# Protein phosphatase EYA4 (EYA4), Homo sapiens

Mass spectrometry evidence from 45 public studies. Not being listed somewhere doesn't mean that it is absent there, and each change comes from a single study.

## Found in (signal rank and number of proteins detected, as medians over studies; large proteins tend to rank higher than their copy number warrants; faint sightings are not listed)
  HEK293T cells (Homo sapiens with Severe acute respiratory syndrome coronavirus 2) | #2200 of 5200 (1 study)
  skeletal muscle fibers | #1900 of 3200 (1 study)
  OV231 cells | #3200 of 7200 (1 study)
  MKL-1 cells (Homo sapiens with Merkel cell polyomavirus) | #2600 of 3900 (1 study)
  A2780 cells | #3800 of 7600 (2 studies, 3400 to 4100)
  COR-L24 cells | #4000 of 8500 (1 study)
  Flp-In T-REx 293 cells | #4500 of 8300 (1 study)
  OV81.2 cells | #4200 of 7200 (1 study)
  HEK293T cells | #4300 of 7200 (6 studies, 1600 to 6400)
  glioblastoma cells | #4400 of 7200 (1 study)
  DKFZ-BT66 cells | #3900 of 5700 (1 study)
  SH-SY5Y cells | #4400 of 7000 (1 study)
  HEK293 cells | #4800 of 7700 (7 studies, 3000 to 5600)
  cancer cell lines | #4700 of 7300 (1 study)
  NCI-H2030 cells | #5000 of 7900 (1 study)
  A375 cells | #5200 of 8600 (2 studies, 4200 to 6300)
  BE(2)-C cells | #4900 of 7400 (1 study)
  OVCAR-3 cells | #5400 of 8700 (2 studies, 4000 to 6900)
  T-REx-293 cells | #6000 of 8900 (1 study)
  SK-MEL-28 cells | #6700 of 11000 (1 study)

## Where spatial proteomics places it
  nucleus | NCI-H2009 cells
  centrosome | HEK293 cells

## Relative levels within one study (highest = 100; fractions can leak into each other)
  697 cells 100, ALL-PO cells 11, MHH-CALL-4 cells 7, DND-41 cells 7, down to SUP-B15 cells 5
  COR-L24 cells 100, SU.86.86 cells 6

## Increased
  FLAG-UPF3A overexpression vs wild type, in human HEK293 cells: quantified only in UPF3A overexpression (n=4)
  DMAG-17 (3 days) vs untreated, in proliferative early-passage human IMR90 lung fibroblasts: 1.8x (n=3)
  serum starvation (0.01% FBS, 1 day) vs complete medium, in proliferative early-passage human IMR90 lung fibroblasts: 1.7x (n=3)
  day 1 vs day 0 of neuronal differentiation, in H9 human embryonic stem cells differentiating into induced neurons by NGN2 induction: 2.6x (n=2)
  day 2 vs day 0 of neuronal differentiation, in H9 human embryonic stem cells differentiating into induced neurons by NGN2 induction: 4.8x (n=2)
  day 4 vs day 0 of neuronal differentiation, in H9 human embryonic stem cells differentiating into induced neurons by NGN2 induction: 15x (n=2)
  day 6 vs day 0 of neuronal differentiation, in H9 human embryonic stem cells differentiating into induced neurons by NGN2 induction: 25x (n=2); this study has 3 more such comparisons
  differentiation day 1 (24 h) vs proliferating myoblasts (day -1), in immortalized human KM155C25 skeletal muscle satellite cells: 1.7x (n=3)
  differentiation day 2 (48 h) vs proliferating myoblasts (day -1), in immortalized human KM155C25 skeletal muscle satellite cells: 1.8x (n=3)
  differentiation day 3 (72 h) vs proliferating myoblasts (day -1), in immortalized human KM155C25 skeletal muscle satellite cells: 1.4x (n=3)
  TA shRNA knockdown vs wild type (10 days), in human MKL-1 Merkel cell carcinoma cells: 1.8x (n=3)
  temozolomide for 6 days vs untreated, in human U251 glioblastoma cells under continuous temozolomide treatment: 1.5x (n=5)

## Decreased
  MG132 vs DMSO in complete medium, in human HEK293T cells: 1.7x (n=4)
  MG132 vs DMSO in cysteine-free medium, in human HEK293T cells: 2x (n=4)
  IFN-γ (48 h) vs no IFN-γ, both with negative control siRNA, in human NCI-H1944 lung adenocarcinoma cells: 2.1x (n=3)
  day 18 vs day 0 of neuronal induction, 2D culture, in human ReNcell neural stem cells differentiated into neurons: 1.6x (n=2)
  differentiated vs undifferentiated, wild type, in human SH-SY5Y neuroblastoma cells: quantified only in Undiff WT (n=3)

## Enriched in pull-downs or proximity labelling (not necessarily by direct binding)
  BirA*-GR pull-down vs BirA* alone, both with dexamethasone, in BioID streptavidin pull-downs of BirA*-GR from human Flp-In T-REx 293 cells vs streptavidin pull-downs of BirA* control from human Flp-In T-REx 293 cells: 5.4x (n=2)
  EYA4-APEX vs cytosolic APEX, in APEX proximity-labelling streptavidin pull-downs from human HEK293 cells expressing mu-opioid receptor: 47x (n=3)
  BioID-Myc-EYA4 pull-down vs BioID-Myc alone, in streptavidin pull-downs of biotinylated proteins from human HEK293T cells expressing BioID-Myc constructs: 420x (n=4)

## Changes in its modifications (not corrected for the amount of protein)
  K13 acetylation (O95677): HDAC3 knockout with catalytically inactive HDAC3 vs wild type, in human HAP1 cells: 1.5x lower (n=3)
  S139 phosphorylation (O95677): 10% serum (10 min) vs untreated, in human ML-1 cells: 42x higher (n=4)
  S361 phosphorylation (O95677): DYRK1A(WT)-SFB overexpression vs parental, in human RPE-1 retinal pigment epithelial cells: 1.4x higher (n=4)
  S361 phosphorylation (O95677): kinase-dead DYRK1A(K188R)-SFB vs wild-type DYRK1A-SFB overexpression, in human RPE-1 retinal pigment epithelial cells: 1.7x lower (n=4)
  T40 phosphorylation (O95677): 10% serum (10 min) vs untreated, in human ML-1 cells: 9.2x higher (n=4)